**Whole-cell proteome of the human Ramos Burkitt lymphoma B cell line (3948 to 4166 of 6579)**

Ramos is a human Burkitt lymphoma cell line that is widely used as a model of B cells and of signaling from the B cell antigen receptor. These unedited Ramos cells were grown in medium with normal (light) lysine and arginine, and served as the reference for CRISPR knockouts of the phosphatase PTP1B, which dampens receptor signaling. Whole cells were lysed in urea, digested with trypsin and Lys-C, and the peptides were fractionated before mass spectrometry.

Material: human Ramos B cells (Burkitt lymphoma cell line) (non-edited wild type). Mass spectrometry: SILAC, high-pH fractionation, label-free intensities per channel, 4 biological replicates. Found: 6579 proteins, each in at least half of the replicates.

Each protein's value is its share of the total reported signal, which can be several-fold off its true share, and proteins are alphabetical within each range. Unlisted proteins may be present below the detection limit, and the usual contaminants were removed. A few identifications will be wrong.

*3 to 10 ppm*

| gene | description |
| --- | --- |
| ABHD17B | Alpha/beta hydrolase domain-containing protein 17B |
| ABHD3 | Phospholipase ABHD3 |
| ACSS2 | Acetyl-coenzyme A synthetase, cytoplasmic |
| ADAM17 | Disintegrin and metalloproteinase domain-containing protein 17 |
| AGK | Acylglycerol kinase, mitochondrial |
| AHCYL2 | Adenosylhomocysteinase 3 |
| AKNA | Microtubule organization protein AKNA |
| AKR1C3 | Aldo-keto reductase family 1 member C3 |
| ALG11 | GDP-Man:Man(3)GlcNAc(2)-PP-Dol alpha-1,2-mannosyltransferase |
| ANAPC10 | Anaphase-promoting complex subunit 10 |
| AP4B1 | AP-4 complex subunit beta-1 |
| AP4E1 | AP-4 complex subunit epsilon-1 |
| ARHGAP17 | Rho GTPase-activating protein 17 |
| ARID4A | AT-rich interactive domain-containing protein 4A |
| ARL8A | ADP-ribosylation factor-like protein 8A |
| ARMC9 | LisH domain-containing protein ARMC9 |
| ATG12 | Ubiquitin-like protein ATG12 |
| ATP2B4 | Plasma membrane calcium-transporting ATPase 4 |
| BLOC1S2 | Biogenesis of lysosome-related organelles complex 1 subunit 2 |
| BORCS7 | BLOC-1-related complex subunit 7 |
| BRAP | BRCA1-associated protein |
| C2orf49 | Ashwin |
| C3orf38 | Uncharacterized protein C3orf38 |
| CACTIN | Splicing factor Cactin |
| CASC3 | Protein CASC3 |
| CASP6 | Caspase-6 |
| CBLL1 | E3 ubiquitin-protein ligase Hakai |
| CBX4 | E3 SUMO-protein ligase CBX4 |
| CCS | Copper chaperone for superoxide dismutase |
| CENPV | Centromere protein V |
| CEP135 | Centrosomal protein of 135 kDa |
| CEP43 | Centrosomal protein 43 |
| CEP55 | Centrosomal protein of 55 kDa |
| CHCHD1 | Small ribosomal subunit protein mS37 |
| CHMP1B | Charged multivesicular body protein 1b |
| CMC1 | COX assembly mitochondrial protein homolog |
| CNPY4 | Protein canopy homolog 4 |
| COMMD3 | COMM domain-containing protein 3 |
| COQ6 | Ubiquinone biosynthesis monooxygenase COQ6, mitochondrial |
| COQ8A | Atypical kinase COQ8A, mitochondrial |
| CXCR4 | C-X-C chemokine receptor type 4 |
| DCAKD | Dephospho-CoA kinase domain-containing protein |
| DCP1B | mRNA-decapping enzyme 1B |
| DCTN5 | Dynactin subunit 5 |
| DERL1 | Derlin-1 |
| DERPC | Decreased expression in renal and prostate cancer protein |
| DGKH | Diacylglycerol kinase eta |
| DHRS7B | Dehydrogenase/reductase SDR family member 7B |
| DNAJC17 | DnaJ homolog subfamily C member 17 |
| DOCK10 | Dedicator of cytokinesis protein 10 |
| DPH1 | 2-(3-amino-3-carboxypropyl)histidine synthase subunit 1 |
| DSCC1 | Sister chromatid cohesion protein DCC1 |
| DTD1 | D-aminoacyl-tRNA deacylase 1 |
| DTX1 | E3 ubiquitin-protein ligase DTX1 |
| EARS2 | Nondiscriminating glutamyl-tRNA synthetase EARS2, mitochondrial |
| EIF2AK3 | Eukaryotic translation initiation factor 2-alpha kinase 3 |
| ELOA | Elongin-A |
| ELOVL1 | Very long chain fatty acid elongase 1 |
| EMC4 | ER membrane protein complex subunit 4 |
| ERGIC2 | Endoplasmic reticulum-Golgi intermediate compartment protein 2 |
| FAM210A | Protein FAM210A |
| FBXL12 | F-box/LRR-repeat protein 12 |
| FBXL18 | F-box/LRR-repeat protein 18 |
| FBXO30 | F-box only protein 30 |
| FBXO7 | F-box only protein 7 |
| FDX1 | Adrenodoxin, mitochondrial |
| FSAF1 | 40S small subunit processome assembly factor 1 |
| GABPB1 | GA-binding protein subunit beta-1 |
| GCAT | 2-amino-3-ketobutyrate coenzyme A ligase, mitochondrial |
| GGPS1 | Geranylgeranyl pyrophosphate synthase |
| GMEB1 | Glucocorticoid modulatory element-binding protein 1 |
| GPALPP1 | GPALPP motifs-containing protein 1 |
| GSE1 | Genetic suppressor element 1 |
| GTF2A1 | Transcription initiation factor IIA subunit 1 |
| GXYLT1 | Glucoside xylosyltransferase 1 |
| HABP2 | Factor VII-activating protease |
| HEXA | Beta-hexosaminidase subunit alpha |
| HSCB | Iron-sulfur cluster co-chaperone protein HscB |
| HSD17B11 | Estradiol 17-beta-dehydrogenase 11 |
| HYCC1 | Hyccin |
| IBTK | Inhibitor of Bruton tyrosine kinase |
| IKBKE | Inhibitor of nuclear factor kappa-B kinase subunit epsilon |
| INCENP | Inner centromere protein |
| IRF2BP1 | Interferon regulatory factor 2-binding protein 1 |
| IRF3 | Interferon regulatory factor 3 |
| ISG20L2 | Interferon-stimulated 20 kDa exonuclease-like 2 |
| ITCH | E3 ubiquitin-protein ligase Itchy homolog |
| ITGB7 | Integrin beta-7 |
| KAT8 | Histone acetyltransferase KAT8 |
| KHDC4 | KH homology domain-containing protein 4 |
| LCMT1 | Leucine carboxyl methyltransferase 1 |
| LIAS | Lipoyl synthase, mitochondrial |
| LIMS1/LIMS2 | LIM and senescent cell antigen-like-containing domain protein 1 |
| LMO7 | LIM domain only protein 7 |
| LRPAP1 | Alpha-2-macroglobulin receptor-associated protein |
| MAN1A1 | Mannosyl-oligosaccharide 1,2-alpha-mannosidase IA |
| MAP9 | Microtubule-associated protein 9 |
| MAPK8 | Mitogen-activated protein kinase 8 |
| MEAK7 | MTOR-associated protein MEAK7 |
| MED16 | Mediator of RNA polymerase II transcription subunit 16 |
| MED18 | Mediator of RNA polymerase II transcription subunit 18 |
| MED27 | Mediator of RNA polymerase II transcription subunit 27 |
| MIER1 | Mesoderm induction early response protein 1 |
| MKKS | Alternative protein MKKS |
| MKRN2 | E3 ubiquitin-protein ligase makorin-2 |
| MOCS3 | Adenylyltransferase and sulfurtransferase MOCS3 |
| MON1B | Vacuolar fusion protein MON1 homolog B |
| MPZL1 | Myelin protein zero-like protein 1 |
| MTF2 | Metal-response element-binding transcription factor 2 |
| MTR | Methionine synthase |
| MYH11 | Myosin-11 |
| NAF1 | H/ACA ribonucleoprotein complex non-core subunit NAF1 |
| NCKIPSD | NCK-interacting protein with SH3 domain |
| NCOA3 | Nuclear receptor coactivator 3 |
| NDUFV3 | NADH dehydrogenase [ubiquinone] flavoprotein 3, mitochondrial |
| NEK3 | Serine/threonine-protein kinase Nek3 |
| NFATC1 | Nuclear factor of activated T-cells, cytoplasmic 1 |
| NR3C1 | Glucocorticoid receptor |
| NSD2 | Histone-lysine N-methyltransferase NSD2 |
| NSD3 | Histone-lysine N-methyltransferase NSD3 |
| NTHL1 | Endonuclease III-like protein 1 |
| NUMB | Protein numb homolog |
| OAS1 | 2'-5'-oligoadenylate synthase 1 |
| ODR4 | Protein odr-4 homolog |
| OSBPL11 | Oxysterol-binding protein-related protein 11 |
| PACS1 | Phosphofurin acidic cluster sorting protein 1 |
| PAIP1 | Polyadenylate-binding protein-interacting protein 1 |
| PAK4 | Serine/threonine-protein kinase PAK 4 |
| PAN2 | PAN2-PAN3 deadenylation complex catalytic subunit PAN2 |
| PARP12 | Protein mono-ADP-ribosyltransferase PARP12 |
| PARS2 | Probable proline--tRNA ligase, mitochondrial |
| PCYOX1L | Prenylcysteine oxidase 1-like |
| PEX11B | Peroxisomal membrane protein 11B |
| PEX5 | Peroxisomal targeting signal 1 receptor |
| PFN2 | Profilin-2 |
| PGPEP1 | Pyroglutamyl-peptidase 1 |
| PINX1 | PIN2/TERF1-interacting telomerase inhibitor 1 |
| PMS1 | PMS1 protein homolog 1 |
| POLG | DNA polymerase subunit gamma-1 |
| POP7 | Ribonuclease P protein subunit p20 |
| PPP1R12C | Protein phosphatase 1 regulatory subunit 12C |
| PPP4R1 | Serine/threonine-protein phosphatase 4 regulatory subunit 1 |
| PPP4R3B | Serine/threonine-protein phosphatase 4 regulatory subunit 3B |
| PRAF2 | PRA1 family protein 2 |
| PRKRIP1 | PRKR-interacting protein 1 |
| PRRC2B | Protein PRRC2B |
| PTEN | Phosphatidylinositol 3,4,5-trisphosphate 3-phosphatase and dual-specificity protein phosphatase PTEN |
| QPCT | Glutaminyl-peptide cyclotransferase |
| RAB4B | Ras-related protein Rab-4B |
| RABL3 | Rab-like protein 3 |
| RAD17 | Cell cycle checkpoint protein RAD17 |
| RAD18 | E3 ubiquitin-protein ligase RAD18 |
| RALBP1 | RalA-binding protein 1 |
| RANGRF | Ran guanine nucleotide release factor |
| RAP2B | Ras-related protein Rap-2b |
| RAPGEF2 | Rap guanine nucleotide exchange factor 2 |
| RGS10 | Regulator of G-protein signaling 10 |
| RMND5A | E3 ubiquitin-protein transferase RMND5A |
| RNF126 | E3 ubiquitin-protein ligase RNF126 |
| RRAGA/RRAGB | Ras-related GTP-binding protein A |
| RSL24D1 | Probable ribosome biogenesis protein RLP24 |
| RSRC1 | Serine/Arginine-related protein 53 |
| RTN2 | Reticulon-2 |
| SAP30 | Histone deacetylase complex subunit SAP30 |
| SCO2 | Protein SCO2 homolog, mitochondrial |
| SETD2 | Histone-lysine N-methyltransferase SETD2 |
| SFXN2 | Sideroflexin-2 |
| SGPL1 | Sphingosine-1-phosphate lyase 1 |
| SIRT1 | NAD-dependent protein deacetylase sirtuin-1 |
| SLAIN1 | SLAIN motif-containing protein 1 |
| SLC25A32 | Solute carrier family 25 member 32 |
| SLC35A4 | SLC35A4 upstream open reading frame protein |
| SLC39A14 | Metal cation symporter ZIP14 |
| SLC44A2 | Choline transporter-like protein 2 |
| SLU7 | Pre-mRNA-splicing factor SLU7 |
| SMARCA2 | SWI/SNF-related matrix-associated actin-dependent regulator of chromatin subfamily A member 2 |
| SMG7 | Nonsense-mediated mRNA decay factor SMG7 |
| SMN1 | Survival motor neuron protein |
| SMYD3 | Histone-lysine N-methyltransferase SMYD3 |
| SNX17 | Sorting nexin-17 |
| SORT1 | Sortilin |
| SSNA1 | Microtubule nucleation factor SSNA1 |
| SUDS3 | Sin3 histone deacetylase corepressor complex component SDS3 |
| SYNGR2 | Synaptogyrin-2 |
| TAF2 | Transcription initiation factor TFIID subunit 2 |
| TAF3 | Transcription initiation factor TFIID subunit 3 |
| TAOK2 | Serine/threonine-protein kinase TAO2 |
| TCF4 | Transcription factor 4 |
| TEFM | Transcription elongation factor, mitochondrial |
| TENT4B | Terminal nucleotidyltransferase 4B |
| TEX264 | Testis-expressed protein 264 |
| TFEB | Transcription factor EB |
| TGFB1 | Transforming growth factor beta-1 proprotein |
| THTPA | Thiamine-triphosphatase |
| TMED1 | Transmembrane emp24 domain-containing protein 1 |
| TRADD | Tumor necrosis factor receptor type 1-associated DEATH domain protein |
| TRAF4 | TNF receptor-associated factor 4 |
| TRAPPC6B | Trafficking protein particle complex subunit 6B |
| TRIAP1 | TP53-regulated inhibitor of apoptosis 1 |
| TRPV2 | Transient receptor potential cation channel subfamily V member 2 |
| TSC1 | Hamartin |
| TSPO | Translocator protein |
| TSTD1 | Thiosulfate:glutathione sulfurtransferase |
| TTC39C | Tetratricopeptide repeat protein 39C |
| TTI2 | TELO2-interacting protein 2 |
| UBXN4 | UBX domain-containing protein 4 |
| UBXN6 | UBX domain-containing protein 6 |
| UNK | RING finger protein unkempt homolog |
| UQCC3 | Ubiquinol-cytochrome-c reductase complex assembly factor 3 |
| USP3 | Ubiquitin carboxyl-terminal hydrolase 3 |
| VPS37A | Vacuolar protein sorting-associated protein 37A |
| WASH3P/WASH2P/WASHC1/… | Putative WAS protein family homolog 3 |
| WBP4 | WW domain-binding protein 4 |
| WDR73 | Integrator complex assembly factor WDR73 |
| WDR81 | WD repeat-containing protein 81 |
| WIPI2 | WD repeat domain phosphoinositide-interacting protein 2 |
| XIAP | E3 ubiquitin-protein ligase XIAP |
| YBEY | Endoribonuclease YbeY |
| ZNF646 | Zinc finger protein 646 |